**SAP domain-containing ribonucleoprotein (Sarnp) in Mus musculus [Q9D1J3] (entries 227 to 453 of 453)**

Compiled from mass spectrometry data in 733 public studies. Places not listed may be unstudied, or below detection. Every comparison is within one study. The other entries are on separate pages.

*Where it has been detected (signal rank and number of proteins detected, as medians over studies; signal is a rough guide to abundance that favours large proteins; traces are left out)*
* calvarial osteoblasts  rank 1300 of 4800 (1 study)
* MH22a cells  rank 1500 of 6300 (1 study)
* hippocampal CA pyramidal cell layer  rank 1200 of 3800 (1 study)
* heart  rank 1200 of 4100 (27 studies, middle half 920 to 1700)
* bone marrow-derived dendritic cells  rank 1100 of 3200 (1 study)
* cortical cultures (Mus musculus with Human alphaherpesvirus 1)  rank 1300 of 4100 (1 study)
* right atrium  rank 1500 of 5500 (2 studies, 1200 to 1700)
* skin  rank 1000 of 2700 (3 studies, 880 to 1000)
* cortical neurons (Mus musculus with West Nile virus)  rank 1400 of 4800 (1 study)
* KPK cells  rank 1200 of 3700 (1 study)
* oocytes and preimplantation embryos  rank 1100 of 2600 (1 study)
* KP-1 cells  rank 1200 of 3600 (1 study)
* 3T3-L1 adipocytes  rank 1100 of 3000 (1 study)
* 1-cell embryo  rank 1000 of 2500 (1 study)
* lens  rank 1200 of 3100 (2 studies)
* frontal cortex  rank 1400 of 4200 (1 study)
* cornea  rank 720 of 1100 (1 study)
* subcutaneous white adipose tissue  rank 1700 of 6100 (3 studies, 1300 to 1900)
* small intestine epithelium  rank 1400 of 4200 (2 studies, 880 to 1900)
* Hoxb8-FL cells  rank 1100 of 2600 (1 study)
* NSC-34 cells  rank 1700 of 6300 (1 study)
* cecum  rank 1400 of 4200 (1 study)
* TtT/GF cells  rank 980 of 2000 (1 study)
* colonic mucus  rank 860 of 1500 (1 study)
* dorsal root ganglion macrophages  rank 950 of 1900 (1 study)
* hepatocellular carcinoma tumor  rank 740 of 1100 (1 study)
* liver  rank 1600 of 5000 (76 studies, middle half 1300 to 2000)
* monocytic MDSCs  rank 970 of 1900 (1 study)
* liver sinusoidal endothelial cells  rank 1900 of 6500 (1 study)
* thoracic aorta  rank 2100 of 7900 (1 study)
* full-grown oocytes  rank 1100 of 2200 (1 study)
* nucleus accumbens  rank 1400 of 3600 (2 studies, 1200 to 1600)
* flexor digitorum brevis muscle  rank 960 of 1700 (1 study)
* colon epithelial cells  rank 1600 of 4700 (5 studies, 760 to 3700)
* tendon  rank 1400 of 3600 (1 study)
* liver-recruited macrophages  rank 1600 of 4600 (1 study)
* brainstem  rank 1700 of 5000 (2 studies, 1500 to 1900)
* kidney  rank 1800 of 5500 (20 studies, middle half 1300 to 2100)
* adipose tissue  rank 1900 of 6500 (1 study)
* subcutaneous adipose tissue  rank 1900 of 6200 (2 studies, 1400 to 2400)
* submandibular gland  rank 1500 of 3900 (1 study)
* cochlea  rank 880 of 1300 (1 study)
* hippocampus  rank 1700 of 4800 (28 studies, middle half 1400 to 2000)
* brain  rank 1800 of 5300 (36 studies, middle half 1500 to 2100)
* kidney (Mus musculus with Mouse kidney parvovirus)  rank 1100 of 2100 (1 study)
* hypothalamus  rank 1900 of 6000 (7 studies, 950 to 2200)
* cerebral cortex  rank 1800 of 5400 (12 studies, middle half 1500 to 2200)
* cecal contents (microbial community with Mus musculus)  rank 1100 of 1800 (1 study)
* heart left ventricle  rank 1600 of 4200 (3 studies, 1000 to 2600)
* C2C12 myoblasts  rank 1100 of 1700 (1 study)
* liver endothelial cells  rank 1600 of 4100 (1 study)
* astrocytes  rank 2200 of 6800 (2 studies, 790 to 3500)
* small intestine  rank 2000 of 6000 (2 studies, 590 to 3500)
* skeletal muscle  rank 1600 of 3700 (8 studies, middle half 1300 to 1900)
* left ventricle  rank 1800 of 4800 (5 studies, 1400 to 2200)
* muscle  rank 1600 of 3500 (2 studies, 1500 to 1700)
* colon epithelium (Mus musculus with Citrobacter rodentium)  rank 2100 of 6300 (1 study)
* right ventricle  rank 1900 of 4900 (3 studies, 1600 to 2400)
* pulmonary artery smooth muscle cells  rank 1300 of 2200 (1 study)
* midbrain  rank 1900 of 5100 (1 study)
* activated CD4+ T cells  rank 1900 of 4600 (2 studies, 1600 to 2100)
* dentate gyrus  rank 1700 of 3800 (2 studies, 930 to 2500)
* cerebral microvessels  rank 1300 of 2300 (1 study)
* muscle satellite cells  rank 1400 of 2700 (1 study)
* extensor digitorum longus muscle  rank 1600 of 3400 (2 studies, 1100 to 2200)
* brown adipose tissue  rank 2100 of 5300 (7 studies, 1200 to 3600)
* bone marrow-derived macrophages (Mus musculus with Mycobacterium avium)  rank 1300 of 2100 (1 study)
* heart infarct border zone  rank 1600 of 2900 (1 study)
* granulosa cells  rank 1700 of 3200 (1 study)
* ventral tegmental area  rank 1700 of 3200 (1 study)
* diaphragm  rank 2400 of 6100 (1 study)
* epididymal white adipose tissue  rank 2200 of 4800 (5 studies, 1100 to 3700)
* tibialis anterior muscle  rank 1700 of 3000 (1 study)
* corpus callosum  rank 2200 of 5100 (2 studies, 1600 to 2900)
* striatum  rank 2300 of 5100 (7 studies, 1200 to 3200)
* cardiomyocytes  rank 2400 of 5800 (2 studies, 2300 to 2600)
* prefrontal cortex  rank 2500 of 5600 (4 studies, 1800 to 2700)
* N9 microglia  rank 2600 of 6300 (1 study)
* thalamus  rank 3100 of 8800 (1 study)
* gastrocnemius muscle  rank 2200 of 4100 (3 studies, 1900 to 2800)
* cultured hippocampal neurons  rank 2200 of 4400 (1 study)
* saliva  rank 1800 of 2700 (1 study)
* circle of Willis  rank 2100 of 4000 (1 study)
* spinal cord  rank 2000 of 3400 (4 studies, 1700 to 2100)
* cortico-hippocampal neurons  rank 2100 of 3800 (1 study)
* mixed forebrain culture  rank 2000 of 3300 (1 study)
* preosteoclasts  rank 2700 of 5600 (1 study)
* quadriceps muscle  rank 2500 of 4700 (2 studies, 2400 to 2600)
* cortical astrocytes  rank 3100 of 6500 (1 study)
* pericytes  rank 3500 of 5000 (1 study)
* mammary xenograft tumor (Homo sapiens with Mus musculus)  rank 5600 of 8100 (1 study)

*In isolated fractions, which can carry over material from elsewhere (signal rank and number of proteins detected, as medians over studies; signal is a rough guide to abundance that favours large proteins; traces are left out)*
* embryonic stem cells, acid-extracted histones  rank 19 of 720 (2 studies, 18 to 20)
* C2C12 cells, nucleus  rank 74 of 5800 (1 study)
* embryonic stem cells, nucleus  rank 100 of 4200 (3 studies, 51 to 730)
* iKras PDAC cells, OOPS organic phase  rank 82 of 2600 (1 study)
* pachytene/diplotene/diakinesis spermatocytes, chromatin  rank 92 of 2000 (1 study)
* stem cells, chromatin  rank 140 of 4300 (1 study)
* RAW264.7 cells, phagosomes  rank 130 of 2800 (1 study)
* embryonic stem cells, nuclear extract  rank 150 of 3200 (2 studies, 140 to 160)
* embryonic stem cells, chromatin  rank 170 of 3400 (6 studies, 110 to 520)
* bone marrow-derived dendritic cells, phagosomes  rank 170 of 2300 (1 study)
* embryonic fibroblasts, chromatin gradient fraction 4  rank 170 of 1900 (1 study)
* early differentiated embryonic stem cells, chromatin  rank 280 of 4200 (1 study)
* bone marrow-derived macrophages, phagosomes  rank 220 of 2100 (1 study)
* epiblast stem cells, chromatin  rank 300 of 4000 (1 study)
* liver, nucleus  rank 250 of 2800 (1 study)
* bone marrow, membranes  rank 440 of 8500 (1 study)
* mesothelial cells, membranes  rank 390 of 6000 (1 study)
* Neuro-2a cells, insoluble fraction  rank 180 of 800 (1 study)
* retina outer nuclear layer, outer nuclear layer  rank 370 of 3200 (1 study)
* brain, pericentric heterochromatin  rank 360 of 2800 (1 study)
* brain, nucleus  rank 430 of 3100 (1 study)
* liver, pericentric heterochromatin  rank 380 of 2100 (1 study)
* bone marrow neutrophils, neutrophil extracellular traps  rank 580 of 4600 (1 study)
* liver, nuclear extract  rank 690 of 6500 (1 study)
* leptotene/zygotene spermatocytes, chromatin  rank 350 of 1700 (1 study)
* cancer-associated fibroblasts, culture medium  rank 520 of 3400 (1 study)
* C2C12 cells, cytoplasm  rank 810 of 6900 (1 study)
* small intestinal epithelial cells, cytosol  rank 690 of 4900 (1 study)
* cortical cultures, culture medium (Mus musculus with Human alphaherpesvirus 1)  rank 520 of 2600 (1 study)
* retina, membranes  rank 660 of 4200 (1 study)
* bone marrow neutrophils, neutrophil extracellular traps (Mus musculus with SFTS virus)  rank 700 of 4200 (1 study)
* blood plasma, extracellular vesicles  rank 430 of 1500 (1 study)
* mesothelial cells, cytosol  rank 730 of 4200 (1 study)
* cortical cultures, culture medium  rank 580 of 2500 (1 study)
* lung, nuclear extract  rank 1000 of 7400 (1 study)
* embryonic stem cells, cytosol  rank 720 of 3300 (1 study)
* bone marrow, cytoplasm  rank 1100 of 7300 (1 study)
* MH-S cells, extracellular vesicles  rank 850 of 4300 (1 study)
* forebrain excitatory neurons, nucleus  rank 620 of 2100 (1 study)
* liver, post-nuclear supernatant  rank 860 of 3800 (1 study)
* kidney, nuclear extract  rank 1200 of 7200 (1 study)
* hepatic stellate cells, cytosol  rank 800 of 3100 (1 study)
* pancreas, soluble fraction  rank 940 of 4000 (1 study)
* cortical neuron soma, soma  rank 1200 of 5800 (1 study)
* heart left ventricle, soluble fraction  rank 1300 of 5500 (1 study)
* cerebral cortex, cytosol  rank 1700 of 8200 (1 study)
* small intestinal epithelial cells, membranes  rank 1600 of 6400 (1 study)
* hippocampus, cytosol  rank 1700 of 7800 (1 study)
* pluripotent stem cells, chromatin  rank 1600 of 5600 (1 study)
* brain microvessels, microvascular fragments  rank 2200 of 9100 (1 study)

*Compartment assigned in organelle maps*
* nucleus, non-chromatin  E14TG2a cells
* nucleus  liver

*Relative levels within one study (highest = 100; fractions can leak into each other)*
* glomerular endothelial cells 100, mesangial cells 52, podocytes 35
* spleen 100, thymus 96, lung 16
* blastocyst 100, morula 59, 8-cell embryo 34, 4-cell embryo 30, down to MII oocytes 26
* muscle-tendon junction 100, skeletal muscle 75, tendon 39
* microglia 100, cultured microglia 17, BV-2 cells 14
* cerebellum 100, hippocampus 52, cerebral cortex 47
* small intestine 100, liver 94, large intestine 70, kidney 69, down to bone marrow 38
* paw skin 100, dorsal root ganglion 63, sciatic nerve 36, dorsal spinal cord 29
* fractions of neural stem cells: nucleus 100, whole 30, cytosol 15

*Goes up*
* secreted proteins in concentrated culture supernatant of mouse 9091 pancreatic cancer cells; trametinib plus nintedanib (3 days) vs untreated: 1.7-fold (n=3)
* secreted proteins in concentrated culture supernatant of mouse 9091 pancreatic cancer cells; trametinib plus nintedanib (7 days) vs untreated: 2.1-fold (n=3)
* blastocysts from C57BL/6J female x PWK/PhJ male mice, cultured in vitro from 8-cell embryos vs full-grown oocytes of C57BL/6J female mice; blastocyst vs full-grown oocyte: quantified only in Blastocyst (n=2)
* brown adipose tissue of mice; Emc3 knockout vs floxed control: 2.4-fold (n=3)
* cochleae of male BALB/c mice vs cochleae of adult male BALB/c mice; neonatal vs normal-hearing adult: 3.9-fold (n=3)
* mouse HL-1 cardiomyocyte cells; hypoxia (10% O2) 24 h vs normoxia: 1.6-fold (n=3)
* immortalized mouse macrophages (wild type); LPS (6 h) vs untreated: 1.6-fold (n=3)
* intestinal epithelial cells isolated from the colon of mice; wild-type Citrobacter rodentium infection vs uninfected: 1.7-fold (n=2)
* kidney of adult mice; unilateral ureteral obstruction vs sham operation: 2.2-fold (n=5)
* livers of adult female mice after 24 h fasting; hepatocyte Tsc1 knockout with RagA GTP vs wild type: 1.4-fold (n=4)
* mouse oocytes and preimplantation embryos; morula vs 8-cell embryo: 1.5-fold (n=3)
* serum-free conditioned medium of mouse RAW264.7 macrophage cells; DMXAA (4 h) vs DMSO: 2.4-fold (n=3)
* right ventricle of mice; Pkp2 conditional knockout vs control: 1.8-fold (n=5)
* right ventricle of adult mice; chronic hypoxia vs standard chow diet (normoxia): 3.5-fold (n=4)
* superior mesenteric artery of 14-week-old mice; smooth muscle-specific LRP1 knockout vs wild type: 2.2-fold (n=4)

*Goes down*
* conditioned medium of lethally irradiated mouse 3T3-J2 fibroblast feeder cells; low-quality vs standard-quality feeder layer, medium at 16 h: 2-fold (n=3)
* B cells purified from lymph nodes of adult C57BL/6 mice; anti-CD40 + IL-4 (40 h) vs naive: 1.6-fold (n=3)
* B cells purified from lymph nodes of adult C57BL/6 mice; anti-IgM (40 h) vs naive: 1.6-fold (n=3)
* B cells purified from lymph nodes of adult C57BL/6 mice; anti-IgM + anti-CD40 (40 h) vs naive: 1.7-fold (n=3)
* B cells purified from lymph nodes of adult C57BL/6 mice; anti-IgM + anti-CD40 + IL-4 (40 h) vs naive: 1.7-fold (n=3)
* B cells purified from lymph nodes of adult C57BL/6 mice; anti-IgM + IL-4 (40 h) vs naive: 1.8-fold (n=3)
* cytoplasmic fraction of bone marrow cells from INR leukemic mice co-cultured with bone marrow endothelial cells; Compound 27 Elovl1 inhibitor (5 days) vs vehicle: 1.5-fold (n=3)
* brain of C57BL/6J mice; 4 weeks vs 1 week of age: 1.7-fold (n=9)
* primary CD4+ T cells from mice transduced with an empty vector; CD3/CD28 activation for 48 h vs non-stimulated, empty vector: 1.6-fold (n=4)
* CD8+ T cells from wild-type mice; CD3/CD28 stimulation for 48 h vs not stimulated, Foxk1 knockout: 1.7-fold (n=4)
* EpCAM+ colonic epithelial cells sorted from distal colon of C57BL/6 mice; wild-type C. rodentium-attached cells (6 dpi) vs uninfected: 1.8-fold (n=3)
* EpCAM+ colonic epithelial cells sorted from distal colon of C57BL/6 mice; CRM12 C. rodentium-attached cells (6 dpi) vs uninfected: 1.9-fold (n=3)
* EpCAM+ colonic epithelial cells sorted from distal colon of C57BL/6 mice; C. rodentium-attached vs non-attached cells, wild-type infection at 6 dpi: 1.6-fold (n=3)
* EpCAM+ colonic epithelial cells sorted from distal colon of C57BL/6 mice; C. rodentium-attached vs non-attached cells, CRM12 infection at 6 dpi: 1.6-fold (n=3)
* primary cortical neurons cultured from E16.5 C57BL/6 mouse embryos; NMDA-induced chemical LTD vs untreated: 1.8-fold (n=4)
* cranial motor neurons induced from mouse embryonic stem cells; cyclopiazonic acid (36 h) vs untreated: 1.7-fold (n=2)
* kidney of C57BL/6J mice; 4 weeks vs 1 week of age: 1.7-fold (n=10)
* whole lenses of postnatal day 1 C57BL/6J mice vs whole lenses of embryonic day 15.5 C57BL/6J mice; postnatal day 1 vs embryonic day 15.5, wild type: 1.4-fold (n=3)
* liver of C57BL/6N-background mice; Apc/Smad4 intestinal cancer cachexia vs wild-type littermates, females: 1.8-fold (n=2)
* liver of C57BL/6N-background mice; Apc/Smad4 intestinal cancer cachexia vs wild-type littermates, males: 1.6-fold (n=2)
* mouse prostate cancer MPC3 cells; RNF185 shRNA knockdown vs empty pLKO vector control: 1.8-fold (n=3)
* naive CD4+ T cells purified from spleens of mice; 24 h activation with anti-CD3/CD28 vs resting, young mice: 1.6-fold (n=3)
* oocytes isolated from mouse ovaries; postnatal day 5 vs day 2: 2.1-fold (n=6)
* oocytes isolated from mouse ovaries; postnatal day 15 vs day 10: 2.3-fold (n=6)
* oocytes isolated from mouse ovaries; postnatal day 21 vs day 15: 2.4-fold (n=6)
* primary hepatocytes isolated from liver of adult male C57BL/6NTac mice and 2D-cultured vs liver of adult male C57BL/6NTac mice; 24 h 2D culture of primary hepatocytes vs whole liver: 2.2-fold (n=8)
* phagosomes isolated from RAW264.7 mouse macrophages; IFN-γ activation vs resting: 1.8-fold (n=3)
* microvesicles isolated from culture medium of mouse RAW 264.7 macrophages; Mycobacterium abscessus infection vs uninfected: 1.6-fold (n=3)
* retinas of young adult C57BL/6J mice raised in the dark until P28 then in cyclic light; rd10 retinal degeneration vs wild type: 1.6-fold (n=6)
* flow-sorted splenic CD4+ T cells from Plasmodium chabaudi-infected mice at day 6 of infection; activated (CD11a-positive) vs control (CD11a-negative) CD4+ T cells, in wild-type mice: 1.9-fold (n=3)
* flow-sorted splenic CD4+ T cells from Plasmodium chabaudi-infected mice at day 6 of infection; activated (CD11a-positive) vs control (CD11a-negative) CD4+ T cells, in P2rx7 knockout mice: 2.1-fold (n=3)

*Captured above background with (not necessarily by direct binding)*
* RNA-bound peptides from brain cells of 12-week-old wild-type and R6/2 Huntington's disease model mice; UV cross-linked vs non-cross-linked, wild type: quantified only in WT UV (n=5)
* RNA-bound peptides from brain cells of 12-week-old wild-type and R6/2 Huntington's disease model mice; UV cross-linked vs non-cross-linked, R6/2 model: 18-fold (n=5)
* microcystin-LR bead pull-downs from mouse embryonic fibroblasts; microcystin-LR beads vs empty beads, double knockout cells: 14-fold (n=3)
* streptavidin pull-downs of EdU-labelled DNA-bound proteins from murine polyomavirus-infected C57 mouse embryonic fibroblasts; EdU pulse vs DMSO control, harvested immediately: 2.4-fold (n=5)
* anti-FLAG pull-downs from Eif4a2-knockout mouse embryonic stem cells; FLAG-Eif4a2 isoform 1 pull-down vs empty FLAG vector: 3.5-fold (n=3)
* anti-FLAG pull-downs from crosslinked chromatin of mouse embryonic stem cells; Morc3-3xFLAG pull-down vs untagged control pull-down: 13-fold (n=3)
* anti-FLAG pull-downs from crosslinked chromatin of mouse embryonic stem cells; wild-type Morc3-3xFLAG rescue pull-down vs untagged control pull-down: 6.1-fold (n=3)
* control-antibody and anti-ESRRB chromatin immunoprecipitates from crosslinked mouse E14 embryonic stem cells; anti-ESRRB IP vs control antibody IP, asynchronous cells: 8.4-fold (n=3)
* GST pull-downs from nuclear extracts of livers of adult male C57BL/6N mice; GST-Zfp697 pull-down vs GST alone: quantified only in GST-Zfp697 (n=3)
* anti-CHD1 pull-downs of crosslinked chromatin from mouse prostate adenocarcinoma epithelial cells vs anti-IgG pull-downs of crosslinked chromatin from mouse prostate adenocarcinoma epithelial cells; CHD1 antibody pull-down vs IgG control pull-down: 2.6-fold (n=2)
* nucleic acid affinity pull-downs from lysates of mouse RAW 264.7 macrophages; RNA:ISD hybrid vs single-stranded ISD DNA: 4.3-fold (n=4)

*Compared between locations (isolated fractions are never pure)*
* Mus musculus; brain capillary fraction vs whole brain lysate: 1.6-fold higher (n=4)
* Mus musculus; isolated brain endothelial cells vs full brain tissue: 2.2-fold higher (n=4)
* Mus musculus; GFP-positive interneurons vs GFP-negative cells, both from sham mice: 2-fold higher (n=6)
* Mus musculus; dentate gyrus granule cells vs CA pyramidal cells: 1.9-fold higher (n=2)
* Mus musculus; dorsal spinal cord vs dorsal root ganglia: 2.1-fold lower (n=6)
* fractions of E14 mouse embryonic stem cells; nuclear extract vs cytosolic fraction: 4.1-fold higher (n=2)
* Mus musculus nuclear extract; kidney vs liver, ZT4: 2-fold lower (n=3)
* Mus musculus nuclear extract; kidney vs liver, ZT7: 1.7-fold lower (n=3)
* Mus musculus; mesangial cells vs endothelial cells: 1.7-fold lower (n=5)
* mouse neural stem cells; nucleus vs whole cell input: 3.3-fold higher (n=4)
* mouse neural stem cells; nucleus vs cytosol: 6.4-fold higher (n=4)
* Mus musculus; podocytes vs endothelial cells: 2.3-fold lower (n=5)
* Mus musculus; outer nuclear layer vs photoreceptor segments, in control mice: 10-fold higher (n=6)
* Mus musculus T-cell blasts; TIS vs parental cell lysate: 21-fold lower (n=3)
* Mus musculus T-cell blasts; exosomes vs parental cell lysate: quantified only in CD8 T cells (n=3)
* soleus muscle of mice, dissected into parts; tendon vs muscle-tendon junction: 2.8-fold lower (n=4)

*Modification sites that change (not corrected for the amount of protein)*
* S130 phosphorylation (Q9D1J3): mouse embryonic stem cells grown in SILAC medium; etoposide (0.5 µM, 4 h) vs untreated: 1.6-fold lower (n=2)
* S162 phosphorylation (Q9D1J3): mouse embryonic stem cells grown in SILAC medium; etoposide (0.5 µM, 4 h) vs untreated: 1.8-fold lower (n=2)